## Leuk-A4-hydro_C domain-containing protein (RNPEP) in Cavia porcellus [A0A286XLG9]

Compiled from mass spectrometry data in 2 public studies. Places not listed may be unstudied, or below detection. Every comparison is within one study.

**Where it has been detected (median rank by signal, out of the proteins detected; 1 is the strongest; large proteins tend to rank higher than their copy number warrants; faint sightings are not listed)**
  choroid | #440 of 6700 (1 study)
  sclera | #710 of 6100 (1 study)
  retina | #750 of 6600 (1 study)
  cochlea | #730 of 1300 (1 study)